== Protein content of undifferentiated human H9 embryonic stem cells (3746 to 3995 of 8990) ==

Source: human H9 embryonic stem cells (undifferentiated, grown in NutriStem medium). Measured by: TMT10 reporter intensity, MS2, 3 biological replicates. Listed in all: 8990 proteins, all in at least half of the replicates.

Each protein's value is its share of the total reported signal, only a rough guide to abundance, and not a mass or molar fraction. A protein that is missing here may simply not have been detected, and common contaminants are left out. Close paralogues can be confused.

symbol	description	abundance (ppm)
CNOT8	CCR4-NOT transcription complex subunit 8	63
RAPGEF6	Rap guanine nucleotide exchange factor 6	63
HEATR5B	HEAT repeat-containing protein 5B	63
MRPL22	Large ribosomal subunit protein uL22m	63
MED27	Mediator of RNA polymerase II transcription subunit 27	63
YEATS4	YEATS domain-containing protein 4	63
WDR26	WD repeat-containing protein 26	63
NSUN5	28S rRNA (cytosine-C(5))-methyltransferase	63
KSR1	Kinase suppressor of Ras 1	63
POLR3G	DNA-directed RNA polymerase III subunit RPC7	63
RBM42	RNA-binding protein 42	63
RUFY3	Protein RUFY3	62
CSTB	Cystatin-B	62
TRIM32	E3 ubiquitin-protein ligase TRIM32	62
GRAMD1A	Protein Aster-A	62
SLFN5	Schlafen family member 5	62
GABARAPL2	Gamma-aminobutyric acid receptor-associated protein-like 2	62
GSTZ1	Maleylacetoacetate isomerase	62
CLSPN	Claspin	62
MAD2L2	Mitotic spindle assembly checkpoint protein MAD2B	62
EXOSC4	Exosome complex component RRP41	62
SEPTIN5	Septin-5	62
MAZ	Myc-associated zinc finger protein	62
SMYD5	Protein-lysine N-trimethyltransferase SMYD5	62
GIT2	ARF GTPase-activating protein GIT2	62
STARD7	StAR-related lipid transfer protein 7, mitochondrial	62
PEAK1	Inactive tyrosine-protein kinase PEAK1	62
NDUFA7	NADH dehydrogenase [ubiquinone] 1 alpha subcomplex subunit 7	62
TERF2IP	Telomeric repeat-binding factor 2-interacting protein 1	62
SMAD2	Mothers against decapentaplegic homolog 2	62
GMPPA	Mannose-1-phosphate guanylyltransferase regulatory subunit alpha	62
RALGAPA2	Ral GTPase-activating protein subunit alpha-2	62
SH3BGRL3	SH3 domain-binding glutamic acid-rich-like protein 3	62
TNIK	TRAF2 and NCK-interacting protein kinase	62
PPP2R5A	Serine/threonine-protein phosphatase 2A 56 kDa regulatory subunit alpha isoform	62
MYL9	Myosin regulatory light polypeptide 9	62
LANCL2	LanC-like protein 2	62
SETD1A	Histone-lysine N-methyltransferase SETD1A	62
UCK2	Uridine-cytidine kinase 2	62
RPAP1	RNA polymerase II-associated protein 1	62
SKP2	S-phase kinase-associated protein 2	62
APTX	Aprataxin	62
CACTIN	Splicing factor Cactin	62
LRWD1	Leucine-rich repeat and WD repeat-containing protein 1	62
MRPS18B	Small ribosomal subunit protein mS40	62
CAV1	Caveolin-1	62
CEP97	Centrosomal protein of 97 kDa	62
SLC7A1	High affinity cationic amino acid transporter 1	62
BCL2L13	Bcl-2-like protein 13	62
TUT7	Terminal uridylyltransferase 7	62
TBC1D9B	TBC1 domain family member 9B	61
VPS52	Vacuolar protein sorting-associated protein 52 homolog	61
PRKCQ	Protein kinase C theta type	61
ARPC5L	Actin-related protein 2/3 complex subunit 5-like protein	61
RPS29	Small ribosomal subunit protein uS14	61
VPS41	Vacuolar protein sorting-associated protein 41 homolog	61
DENR	Density-regulated protein	61
CXXC1	CXXC-type zinc finger protein 1	61
LRRC42	Leucine-rich repeat-containing protein 42	61
NDUFA12	NADH dehydrogenase [ubiquinone] 1 alpha subcomplex subunit 12	61
SLX9	Ribosome biogenesis protein SLX9 homolog	61
GOSR2	Golgi SNAP receptor complex member 2	61
USP3	Ubiquitin carboxyl-terminal hydrolase 3	61
NECTIN1	Nectin-1	61
CDK5RAP1	Mitochondrial tRNA methylthiotransferase CDK5RAP1	61
CSTF2	Cleavage stimulation factor subunit 2	61
CDC7	Cell division cycle 7-related protein kinase	61
GATB	Glutamyl-tRNA(Gln) amidotransferase subunit B, mitochondrial	61
RTF2	Replication termination factor 2	61
CCDC43	Coiled-coil domain-containing protein 43	61
ETFDH	Electron transfer flavoprotein-ubiquinone oxidoreductase, mitochondrial	61
PLCB4	1-phosphatidylinositol 4,5-bisphosphate phosphodiesterase beta-4	61
TAF5	Transcription initiation factor TFIID subunit 5	61
RSBN1	Lysine-specific demethylase 9	61
METTL5	rRNA N(6)-adenosine-methyltransferase METTL5	61
SNCG	Gamma-synuclein	61
MRPL4	Large ribosomal subunit protein uL4m	61
WDR59	GATOR2 complex protein WDR59	61
PINX1	PIN2/TERF1-interacting telomerase inhibitor 1	61
ACSS3	Acyl-CoA synthetase short-chain family member 3, mitochondrial	61
RBBP9	Serine hydrolase RBBP9	61
MECP2	Methyl-CpG-binding protein 2	61
GHITM	Growth hormone-inducible transmembrane protein	61
ARF5	ADP-ribosylation factor 5	61
CASP6	Caspase-6	61
NSMCE3	Non-structural maintenance of chromosomes element 3 homolog	61
BCKDHB	2-oxoisovalerate dehydrogenase subunit beta, mitochondrial	61
PHC1	Polyhomeotic-like protein 1	61
ITCH	E3 ubiquitin-protein ligase Itchy homolog	61
AVL9	Late secretory pathway protein AVL9 homolog	61
CUTA	Protein CutA	61
CEP350	Centrosome-associated protein 350	61
POLR1C	DNA-directed RNA polymerases I and III subunit RPAC1	60
NDUFC2/NDUFC2-KCTD14	NADH dehydrogenase [ubiquinone] 1 subunit C2	60
R3HDM1	R3H domain-containing protein 1	60
EXOG	Nuclease EXOG, mitochondrial	60
CIZ1	Cip1-interacting zinc finger protein	60
STOM	Stomatin	60
COX6B1	Cytochrome c oxidase subunit 6B1	60
SLC30A9	Proton-coupled zinc antiporter SLC30A9, mitochondrial	60
PARP2	Poly [ADP-ribose] polymerase 2	60
RHOT2	Mitochondrial Rho GTPase 2	60
DR1	Protein Dr1	60
CD276	CD276 antigen	60
ZNF724	Zinc finger protein 724	60
LRCH2	Leucine-rich repeat and calponin homology domain-containing protein 2	60
PCYT1B	Choline-phosphate cytidylyltransferase B	60
NARF	Nuclear prelamin A recognition factor	60
FAM91A1	Protein FAM91A1	60
RALGPS2	Ras-specific guanine nucleotide-releasing factor RalGPS2	60
LIMS3	LIM and senescent cell antigen-like-containing domain protein	60
HUS1	Checkpoint protein HUS1	60
IMPA2	Inositol monophosphatase 2	60
CCDC88C	Protein Daple	60
RIC8A	Chaperone Ric-8A	60
TCP11L1	T-complex protein 11-like protein 1	60
DENND4C	DENN domain-containing protein 4C	60
TEAD3	Transcriptional enhancer factor TEF-5	60
MAPKAPK3	MAP kinase-activated protein kinase 3	60
SPRYD4	SPRY domain-containing protein 4	60
LACTB2	Endoribonuclease LACTB2	60
FECH	Ferrochelatase, mitochondrial	60
DHRS7B	Dehydrogenase/reductase SDR family member 7B	60
GRPEL2	GrpE protein homolog 2, mitochondrial	60
PIPOX	Peroxisomal sarcosine oxidase	60
ATP5F1E/ATP5F1EP2	ATP synthase F(1) complex subunit epsilon, mitochondrial	60
PGAP1	GPI inositol-deacylase	60
UBR3	E3 ubiquitin-protein ligase UBR3	60
SLC4A2	Anion exchange protein 2	59
IGSF1	Immunoglobulin superfamily member 1	59
SEMA4D	Semaphorin-4D	59
SCAMP1	Secretory carrier-associated membrane protein 1	59
DOCK6	Dedicator of cytokinesis protein 6	59
DNAJB5	DnaJ homolog subfamily B member 5	59
DYNLL2	Dynein light chain 2, cytoplasmic	59
SMAP1	Stromal membrane-associated protein 1	59
DTNA	Dystrobrevin alpha	59
FRY	Protein furry homolog	59
SASH1	SAM and SH3 domain-containing protein 1	59
SUDS3	Sin3 histone deacetylase corepressor complex component SDS3	59
CNOT11	CCR4-NOT transcription complex subunit 11	59
CEP135	Centrosomal protein of 135 kDa	59
CDK7	Cyclin-dependent kinase 7	59
TLE4	Transducin-like enhancer protein 4	59
RALGAPB	Ral GTPase-activating protein subunit beta	59
LEMD2	LEM domain-containing protein 2	59
NGDN	Neuroguidin	59
GALM	Galactose mutarotase	59
NOP10	H/ACA ribonucleoprotein complex subunit 3	59
PSMG1	Proteasome assembly chaperone 1	59
RALBP1	RalA-binding protein 1	59
PIGK	GPI-anchor transamidase	59
TNRC6B	Trinucleotide repeat-containing gene 6B protein	59
LARP4B	La-related protein 4B	59
TTC7A	Tetratricopeptide repeat protein 7A	59
POFUT1	GDP-fucose protein O-fucosyltransferase 1	59
SDR39U1	Epimerase family protein SDR39U1	59
ATPAF1	ATP synthase mitochondrial F1 complex assembly factor 1	59
PHF10	PHD finger protein 10	59
PHF14	PHD finger protein 14	59
ZNF598	E3 ubiquitin-protein ligase ZNF598	59
RASA3	Ras GTPase-activating protein 3	59
ATE1	Arginyl-tRNA--protein transferase 1	59
RAD54L2	Helicase ARIP4	59
SLC38A10	Solute carrier family 38 member 10	58
PAIP2	Polyadenylate-binding protein-interacting protein 2	58
M0QYT0	RRM domain-containing protein	58
BUD13	BUD13 homolog	58
SPATS2	Spermatogenesis-associated serine-rich protein 2	58
DDB2	DNA damage-binding protein 2	58
PCGF6	Polycomb group RING finger protein 6	58
CCDC134	Coiled-coil domain-containing protein 134	58
TOE1	Target of EGR1 protein 1	58
BDH1	D-beta-hydroxybutyrate dehydrogenase, mitochondrial	58
MTRR	Methionine synthase reductase	58
MED23	Mediator of RNA polymerase II transcription subunit 23	58
PKP4	Plakophilin-4	58
TBC1D17	TBC1 domain family member 17	58
PHF8	Histone lysine demethylase PHF8	58
ATAD2	ATPase family AAA domain-containing protein 2	58
ZIC3/ZIC1	Zinc finger protein ZIC 3	58
UPP1	Uridine phosphorylase 1	58
ALG9	Alpha-1,2-mannosyltransferase ALG9	58
UTP23	rRNA-processing protein UTP23 homolog	58
HIP1R	Huntingtin-interacting protein 1-related protein	58
TRMT13	tRNA:m(4)X modification enzyme TRM13 homolog	58
CD248	Endosialin	58
HSF1	Heat shock factor protein 1	58
OCLN	Occludin	58
TCF12	Transcription factor 12	58
INTS8	Integrator complex subunit 8	58
CCDC85C	Coiled-coil domain-containing protein 85C	58
RPRD1B	Regulation of nuclear pre-mRNA domain-containing protein 1B	58
HMG20B	SWI/SNF-related matrix-associated actin-dependent regulator of chromatin subfamily E member 1-related	58
GALK1	Galactokinase	58
CALCOCO2	Calcium-binding and coiled-coil domain-containing protein 2	58
CAT	Catalase	58
SCCPDH	Saccharopine dehydrogenase-like oxidoreductase	58
RPTOR	Regulatory-associated protein of mTOR	58
SFRP2	Secreted frizzled-related protein 2	58
ZNHIT6	Box C/D snoRNA protein 1	58
ACOT13	Acyl-coenzyme A thioesterase 13	58
BBX	HMG box transcription factor BBX	58
COPZ1	Coatomer subunit zeta-1	58
ASPSCR1	Tether containing UBX domain for GLUT4	58
TCF25	Ribosome quality control complex subunit TCF25	58
SMARCAL1	SWI/SNF-related matrix-associated actin-dependent regulator of chromatin subfamily A-like protein 1	58
FNBP4	Formin-binding protein 4	58
PEX6	Peroxisomal ATPase PEX6	57
DRAP1	Dr1-associated corepressor	57
SAP30	Histone deacetylase complex subunit SAP30	57
GYG1	Glycogenin-1	57
PDIA5	Protein disulfide-isomerase A5	57
DUS3L	tRNA-dihydrouridine(47) synthase [NAD(P)(+)]-like	57
SPC24	Kinetochore protein Spc24	57
PDP1	[Pyruvate dehydrogenase [acetyl-transferring]]-phosphatase 1, mitochondrial	57
SCIN	Scinderin	57
MRPL13	Large ribosomal subunit protein uL13m	57
RBM7	RNA-binding protein 7	57
CENPB	Major centromere autoantigen B	57
PARP4	Protein mono-ADP-ribosyltransferase PARP4	57
NUDCD2	NudC domain-containing protein 2	57
DNAJB4	DnaJ homolog subfamily B member 4	57
MRPS10	Small ribosomal subunit protein uS10m	57
PEX14	Peroxisomal membrane protein PEX14	57
CDC20	Cell division cycle protein 20 homolog	57
VTI1B	Vesicle transport through interaction with t-SNAREs homolog 1B	57
DNM1	Dynamin-1	57
LSM8	U6 snRNA-associated Sm-like protein LSm8	57
NSUN6	tRNA (cytosine(72)-C(5))-methyltransferase NSUN6	57
ENO3	Beta-enolase	57
L3MBTL2	Lethal(3)malignant brain tumor-like protein 2	57
TBC1D23	TBC1 domain family member 23	57
PPP4C	Serine/threonine-protein phosphatase 4 catalytic subunit	57
CYB5R2	NADH-cytochrome b5 reductase 2	57
QTRT1	Queuine tRNA-ribosyltransferase catalytic subunit 1	57
S100A10	Protein S100-A10	57
HLA-C	HLA class I histocompatibility antigen, C alpha chain	57
LSM1	U6 snRNA-associated Sm-like protein LSm1	57
UBAC2	Ubiquitin-associated domain-containing protein 2	56
POLI	DNA polymerase iota	56
SLC25A4	ADP/ATP translocase 1	56
GNB2	Guanine nucleotide-binding protein G(I)/G(S)/G(T) subunit beta-2	56
MTCL2	Microtubule cross-linking factor 2	56
PPP4R3B	Serine/threonine-protein phosphatase 4 regulatory subunit 3B	56
PIP5K1A	Phosphatidylinositol 4-phosphate 5-kinase type-1 alpha	56
NEK7	Serine/threonine-protein kinase Nek7	56
ZNF292	Zinc finger protein 292	56
CIAO1	Probable cytosolic iron-sulfur protein assembly protein CIAO1	56
MFF	Mitochondrial fission factor	56